Subcellular compartment assignments of proteins in humanized mouse liver after a high-fat, high-fructose diet and overnight fast [1-237 of 1900]

These livers come from mice whose hepatocytes were largely replaced by human hepatocytes. The animals were fed a high-fat, high-fructose diet and fasted overnight. Liver homogenate was separated on a sucrose density gradient and each fraction was analysed by data-independent LC-MS/MS. A neural-network classifier trained on known marker proteins then assigned each protein to the compartment whose fractionation profile it most resembles.

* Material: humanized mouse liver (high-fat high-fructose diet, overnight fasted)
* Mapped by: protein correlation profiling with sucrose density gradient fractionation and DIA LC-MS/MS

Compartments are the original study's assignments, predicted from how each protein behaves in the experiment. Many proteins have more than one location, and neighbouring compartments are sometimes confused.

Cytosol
AAGAB (Alpha- and gamma-adaptin-binding protein p34) [Q6PD74]; AARS1 (Alanine--tRNA ligase, cytoplasmic) [P49588]; AARSD1 (Alanyl-tRNA editing protein Aarsd1) [Q9BTE6]; ABCF3 (ATP-binding cassette sub-family F member 3) [Q9NUQ8]; ABRAXAS2 (BRISC complex subunit Abraxas 2) [Q15018]; ACAT2 (Acetyl-CoA acetyltransferase, cytosolic) [Q9BWD1]; ACO1 (Cytoplasmic aconitate hydratase) [P21399]; ACOT7 (Cytosolic acyl coenzyme A thioester hydrolase) [O00154]; ACYP1 (Acylphosphatase-1) [P07311]; ADH1B (All-trans-retinol dehydrogenase [NAD(+)] ADH1B) [P00325]; ADH1C (Alcohol dehydrogenase 1C) [P00326]; ADIRF (Adipogenesis regulatory factor) [Q15847]: annotated in UniProt as nucleus; ADK (Adenosine kinase) [P55263]; ADSL (Adenylosuccinate lyase) [P30566]; ADSS2 (Adenylosuccinate synthetase isozyme 2) [P30520]; AFG2A (ATPase family gene 2 protein homolog A) [Q8NB90]; AFTPH (Aftiphilin) [Q6ULP2]; AGFG2 (Arf-GAP domain and FG repeat-containing protein 2) [O95081]; AHCY (Adenosylhomocysteinase) [P23526]; AHCYL1 (S-adenosylhomocysteine hydrolase-like protein 1) [O43865]; AHCYL2 (Adenosylhomocysteinase 3) [Q96HN2]; AHSA1 (Activator of 90 kDa heat shock protein ATPase homolog 1) [O95433]; AIDA (Axin interactor, dorsalization-associated protein) [Q96BJ3]; AIP (AH receptor-interacting protein) [O00170].
AK1 (Adenylate kinase isoenzyme 1) [P00568]; AKAP10 (A-kinase anchor protein 10, mitochondrial) [O43572]; AKAP12 (A-kinase anchor protein 12) [Q02952]; AKR1A1 (Aldo-keto reductase family 1 member A1) [P14550]; AKR1B1 (Aldo-keto reductase family 1 member B1) [P15121]; AKR1C2 (Aldo-keto reductase family 1 member C2) [P52895]; AKR1C3 (Aldo-keto reductase family 1 member C3) [P42330]; AKR7A2 (Aflatoxin B1 aldehyde reductase member 2) [O43488]; AKT2 (RAC-beta serine/threonine-protein kinase) [P31751]; ALDH1A1 (Aldehyde dehydrogenase 1A1) [P00352]; ALDH1L1 (Cytosolic 10-formyltetrahydrofolate dehydrogenase) [O75891]; ALDH9A1 (4-trimethylaminobutyraldehyde dehydrogenase) [P49189]; ALDOA (Fructose-bisphosphate aldolase A) [P04075]; ANKMY2 (Ankyrin repeat and MYND domain-containing protein 2) [Q8IV38]: annotated in UniProt as cell projection and cilium; ANXA1 (Annexin A1) [P04083]; ANXA4 (Annexin A4) [P09525]: annotated in UniProt as zymogen granule membrane; ANXA6 (Annexin) [E5RK69]; APBB1IP (Amyloid beta A4 precursor protein-binding family B member 1-interacting protein) [Q7Z5R6]; APRT (Adenine phosphoribosyltransferase) [P07741]; ARF3/ARF1 (ADP-ribosylation factor 3) [P61204]; ARFGAP3 (ADP-ribosylation factor GTPase-activating protein 3) [Q9NP61]; ARHGAP17 (Rho GTPase-activating protein 17) [Q68EM7]; ARHGDIA (Rho GDP-dissociation inhibitor 1) [P52565]; ARHGEF1 (Rho guanine nucleotide exchange factor 1) [Q92888].
ARMC6 (Armadillo repeat-containing protein 6) [Q6NXE6]; ARPC5 (Actin-related protein 2/3 complex subunit 5) [O15511]; ASL (Argininosuccinate lyase) [P04424]; ASMTL (Probable bifunctional dTTP/UTP pyrophosphatase/methyltransferase protein) [O95671]; ASNS (Asparagine synthetase [glutamine-hydrolyzing]) [P08243]; ASPA (Aspartoacylase) [P45381]; ASS1 (Argininosuccinate synthase) [P00966]; ATG3 (Ubiquitin-like-conjugating enzyme ATG3) [Q9NT62]; ATG4B (Cysteine protease ATG4B) [Q9Y4P1]; ATG7 (Ubiquitin-like modifier-activating enzyme ATG7) [O95352]; ATIC (Bifunctional purine biosynthesis protein ATIC) [P31939]; ATP8B1 (Phospholipid-transporting ATPase IC) [O43520]: annotated in UniProt as cell membrane and apical cell membrane; BAG2 (BAG family molecular chaperone regulator 2) [O95816]; BAG3 (BAG family molecular chaperone regulator 3) [O95817]; BCAR3 (Breast cancer anti-estrogen resistance protein 3) [O75815]; BCR (Breakpoint cluster region protein) [P11274]: annotated in UniProt as postsynaptic density and cell projection; BECN1 (Beclin-1) [Q14457]; BICD2 (Protein bicaudal D homolog 2) [Q8TD16]; BID (BH3-interacting domain death agonist) [P55957]; BIN1 (Myc box-dependent-interacting protein 1) [O00499]; BLMH (Bleomycin hydrolase) [Q13867]; BLVRA (Biliverdin reductase A) [P53004]; BLVRB (Flavin reductase (NADPH)) [P30043]; BORCS7 (BLOC-1-related complex subunit 7) [Q96B45]: annotated in UniProt as lysosome.
C19orf12 (Protein C19orf12) [Q9NSK7]; CACYBP (Calcyclin-binding protein) [Q9HB71]; CALCOCO2 (Calcium-binding and coiled-coil domain-containing protein 2) [Q13137]; CAMK1 (Calcium/calmodulin-dependent protein kinase type 1) [Q14012]; CAMKK2 (Calcium/calmodulin-dependent protein kinase kinase 2) [Q96RR4]; CAND1 (Cullin-associated NEDD8-dissociated protein 1) [Q86VP6]; CAPN1 (Calpain-1 catalytic subunit) [P07384]; CAPN2 (Calpain-2 catalytic subunit) [P17655]; CAPNS1 (Calpain small subunit 1) [P04632]; CAPZA2 (F-actin-capping protein subunit alpha-2) [P47755]; CARMIL1 (F-actin-uncapping protein LRRC16A) [Q5VZK9]; CARS1 (Cysteine--tRNA ligase, cytoplasmic) [P49589]; CASP1 (Caspase-1) [P29466]; CASP4 (Caspase-4) [P49662]; CASP6 (Caspase-6) [P55212]; CAST (Calpastatin) [P20810]; CBFB (Core-binding factor subunit beta) [Q13951]: annotated in UniProt as nucleus; CBL (E3 ubiquitin-protein ligase CBL) [A0A1B0GW38]; CBR3 (Carbonyl reductase [NADPH] 3) [O75828]; CC2D1A (Coiled-coil and C2 domain-containing protein 1A) [Q6P1N0]; CCDC43 (Coiled-coil domain-containing protein 43) [Q96MW1]; CCDC50 (Coiled-coil domain-containing protein 50) [Q8IVM0]; CCDC9 (Coiled-coil domain containing 9) [A0A2R8Y4Z8]; CDC37 (Hsp90 co-chaperone Cdc37) [Q16543].
CDC37L1 (Hsp90 co-chaperone Cdc37-like 1) [Q7L3B6]; CDK4 (Cyclin-dependent kinase 4) [P11802]; CDV3 (Protein CDV3 homolog) [Q9UKY7]; CHMP2A (Charged multivesicular body protein 2a) [O43633]: annotated in UniProt as late endosome membrane and nucleus; CHMP2B (Charged multivesicular body protein 2b) [Q9UQN3]; CHORDC1 (Cysteine and histidine-rich domain-containing protein 1) [Q9UHD1]; CIAO3 (Cytosolic iron-sulfur assembly component 3) [Q9H6Q4]; CKB (Creatine kinase B-type) [P12277]; CLIC1 (Chloride intracellular channel protein 1) [O00299]; CLIP1 (CAP-Gly domain-containing linker protein 1) [P30622]; CNDP2 (Cytosolic non-specific dipeptidase) [Q96KP4]; COMMD8 (COMM domain-containing protein 8) [Q9NX08]; COTL1 (Coactosin-like protein) [Q14019]; CPNE3 (Copine-3) [O75131]; CPPED1 (Serine/threonine-protein phosphatase CPPED1) [Q9BRF8]; CRADD (Death domain-containing protein CRADD) [P78560]; CRYAB (Alpha-crystallin B chain) [P02511]; CRYZL1 (Quinone oxidoreductase-like protein 1) [O95825]: annotated in UniProt as early endosome; CSDE1 (Cold shock domain-containing protein E1) [O75534]; CSK (Tyrosine-protein kinase CSK) [P41240]; CSTB (Cystatin-B) [A0A1W2PS52]; CTIF (CBP80/20-dependent translation initiation factor) [O43310]; CTPS1 (CTP synthase 1) [P17812]; CTPS2 (CTP synthase 2) [Q9NRF8].
CTTN (Src substrate cortactin) [Q14247]; CUL5 (Cullin-5) [Q93034]: annotated in UniProt as nucleus; CUTC (Copper homeostasis protein cutC homolog) [Q9NTM9]; CZIB (CXXC motif containing zinc binding protein) [Q9NWV4]; DCTD (Deoxycytidylate deaminase) [P32321]; DDAH1 (N(G),N(G)-dimethylarginine dimethylaminohydrolase 1) [O94760]; DDHD2 (Triacylglycerol hydrolase DDHD2) [O94830]; DDI2 (Protein DDI1 homolog 2) [Q5TDH0]; DENR (Density-regulated protein) [O43583]; DESI1 (Desumoylating isopeptidase 1) [Q6ICB0]; DFFA (DNA fragmentation factor subunit alpha) [O00273]; DHRS11 (Dehydrogenase/reductase SDR family member 11) [Q6UWP2]: annotated in UniProt as secreted; DIP2C (Disco-interacting protein 2 homolog C) [Q9Y2E4]; DNAJA1 (DnaJ homolog subfamily A member 1) [P31689]; DNM1L (Dynamin-1-like protein) [O00429]; DOHH (Deoxyhypusine hydroxylase) [Q9BU89]; DPP3 (Dipeptidyl peptidase 3) [Q9NY33]; DPP9 (Dipeptidyl peptidase 9) [Q86TI2]; DPYSL2 (Dihydropyrimidinase-related protein 2) [A0A1C7CYX9]; DPYSL3 (Dihydropyrimidinase-related protein 3) [Q14195]; DRAP1 (Dr1-associated corepressor) [Q14919]: annotated in UniProt as nucleus; DRG2 (Developmentally-regulated GTP-binding protein 2) [P55039]; DYRK1A (Dual specificity tyrosine-phosphorylation-regulated kinase 1A) [Q13627]: annotated in UniProt as nucleus; EEF1B2 (Elongation factor 1-beta) [P24534].
EFHD2 (EF-hand domain-containing protein D2) [Q96C19]: annotated in UniProt as membrane raft; EFL1 (Elongation factor-like GTPase 1) [Q7Z2Z2]; EIF4EBP1 (Eukaryotic translation initiation factor 4E-binding protein 1) [Q13541]; EIF4H (Eukaryotic translation initiation factor 4H) [Q15056]; EIF5 (Eukaryotic translation initiation factor 5) [P55010]; EIF5A (Eukaryotic translation initiation factor 5A-1) [P63241]; ELP2 (Elongator complex protein 2) [Q6IA86]; ENAH (Protein enabled homolog) [Q8N8S7]; ENO1 (Alpha-enolase) [P06733]; ENO2 (Gamma-enolase) [P09104]; EPHX2 (Bifunctional epoxide hydrolase 2) [P34913]; EPS15 (Epidermal growth factor receptor substrate 15) [P42566]; EPS8L2 (Epidermal growth factor receptor kinase substrate 8-like protein 2) [Q9H6S3]; FABP5 (Fatty acid-binding protein 5) [Q01469]; FADD (FAS-associated death domain protein) [Q13158]; FAH (Fumarylacetoacetase) [P16930]; FAM114A1 (Protein NOXP20) [Q8IWE2]; FAM13A (Protein FAM13A) [O94988]; FDPS (Farnesyl pyrophosphate synthase) [P14324]; FKBP4 (Peptidyl-prolyl cis-trans isomerase FKBP4) [Q02790]; FLNC (Filamin-C) [Q14315]; FNBP1L (Formin-binding protein 1-like) [Q5T0N5]; FNTA (Protein farnesyltransferase/geranylgeranyltransferase type-1 subunit alpha) [P49354]; FSCN1 (Fascin) [Q16658].
FTO (Alpha-ketoglutarate-dependent dioxygenase FTO) [Q9C0B1]; G6PD (Glucose-6-phosphate 1-dehydrogenase) [P11413]; GALE (UDP-glucose 4-epimerase) [Q14376]; GALK1 (Galactokinase) [P51570]; GALK2 (N-acetylgalactosamine kinase) [Q01415]; GALT (Galactose-1-phosphate uridylyltransferase) [F2Z2X9]; GAPDH (Glyceraldehyde-3-phosphate dehydrogenase) [P04406]; GARS1 (Glycine--tRNA ligase) [P41250]; GART (Trifunctional purine biosynthetic protein adenosine-3) [P22102]; GBE1 (1,4-alpha-glucan-branching enzyme) [Q04446]; GBP2 (Guanylate-binding protein 2) [P32456]; GCA (Grancalcin) [P28676]; GDI1 (Rab GDP dissociation inhibitor alpha) [P31150]; GDI2 (Rab GDP dissociation inhibitor beta) [P50395]; GDPGP1 (GDP-D-glucose phosphorylase 1) [Q6ZNW5]; GFUS (GDP-L-fucose synthase) [Q13630]; GGPS1 (Geranylgeranyl pyrophosphate synthase) [O95749]; GID4 (Glucose-induced degradation protein 4 homolog) [Q8IVV7]; GLO1 (Lactoylglutathione lyase) [Q04760]; GLOD4 (Glyoxalase domain-containing protein 4) [Q9HC38]: annotated in UniProt as mitochondrion; GLRX (Glutaredoxin-1) [P35754]; GLUL (Glutamine synthetase) [P15104]; GMFB (Glia maturation factor beta) [P60983]; GPI (Glucose-6-phosphate isomerase) [P06744].
GRHPR (Glyoxylate reductase/hydroxypyruvate reductase) [Q9UBQ7]; GSDME (Gasdermin-E) [O60443]; GSPT1 (Eukaryotic peptide chain release factor GTP-binding subunit ERF3A) [P15170]; GSR (Glutathione reductase, mitochondrial) [P00390]; GSTM1 (Glutathione S-transferase Mu 1) [P09488]; GSTM2 (Glutathione S-transferase Mu 2) [P28161]; GSTM4 (Glutathione S-transferase Mu 4) [Q03013]; GSTM5 (Glutathione S-transferase Mu 5) [P46439]; GSTP1 (Glutathione S-transferase P) [P09211]; GTPBP1 (GTP-binding protein 1) [O00178]; GUCY1B1 (Guanylate cyclase soluble subunit beta-1) [Q02153]; HARS1 (Histidine--tRNA ligase, cytoplasmic) [P12081]; HCLS1 (Hematopoietic lineage cell-specific protein) [P14317]; HDDC3 (Guanosine-3',5'-bis(diphosphate) 3'-pyrophosphohydrolase MESH1) [Q8N4P3]; HGH1 (Protein HGH1 homolog) [Q9BTY7]; HINT1 (Adenosine 5'-monophosphoramidase HINT1) [P49773]; HLCS (Biotin--protein ligase) [P50747]; HMGCS1 (Hydroxymethylglutaryl-CoA synthase, cytoplasmic) [Q01581]; HNMT (Histamine N-methyltransferase) [P50135]; HPF1 (Histone PARylation factor 1) [Q9NWY4]: annotated in UniProt as chromosome and nucleus; HPGD (15-hydroxyprostaglandin dehydrogenase [NAD(+)]) [P15428]; HPRT1 (Hypoxanthine-guanine phosphoribosyltransferase) [P00492]; HSP90AA1 (Heat shock protein HSP 90-alpha) [P07900]; HSP90AB1 (Heat shock protein HSP 90-beta) [P08238].
HSPA1A/HSPA1B (Heat shock 70 kDa protein 1A) [P0DMV8]; HSPA4 (Heat shock 70 kDa protein 4) [P34932]; HSPB1 (Heat shock protein beta-1) [P04792]; HSPBP1 (Hsp70-binding protein 1) [Q9NZL4]; HSPH1 (Heat shock protein 105 kDa) [A0A0A0MSM0]; HYI (Putative hydroxypyruvate isomerase) [Q5T013]; IDH1 (Isocitrate dehydrogenase [NADP] cytoplasmic) [O75874]; IFIT1 (Antiviral innate immune response effector IFIT1) [P09914]; IGBP1 (Immunoglobulin-binding protein 1) [P78318]; IMPDH2 (Inosine-5'-monophosphate dehydrogenase 2) [P12268]; INPPL1 (Phosphatidylinositol 3,4,5-trisphosphate 5-phosphatase 2) [O15357]; IPO4 (Importin-4) [Q8TEX9]; IRS1 (Insulin receptor substrate 1) [P35568]; ITPA (Inosine triphosphate pyrophosphatase) [Q9BY32]; JPT1 (Jupiter microtubule associated homolog 1) [Q9UK76]; JPT2 (Jupiter microtubule associated homolog 2) [Q9H910]; KIF21A (Kinesin-like protein KIF21A) [Q7Z4S6]; KIF5B (Kinesin-1 heavy chain) [P33176]; KLC2 (Kinesin light chain 2) [Q9H0B6]; KPNA3 (Importin subunit alpha-4) [O00505]; KPNA6 (Importin subunit alpha-7) [O60684].

Most assignments match textbook locations: lysosomal hydrolases such as GUSB, CTSA and GALNS, with LAMP2, fall in the lysosome class. Peroxisomal fatty-acid oxidation and ether-lipid enzymes (ACOX2, ACAA1, HACL1, AGPS) and catalase fall in the peroxisome class, and nuclear pore, mediator and chromatin-remodelling proteins in the nucleus. The plasma membrane class also holds some proteins usually placed elsewhere, such as the lysosomal transporter sialin and the V-ATPase subunit TCIRG1, which likely co-sediment with plasma membrane in the gradient. Non-hepatocyte cells in these livers are still of mouse origin.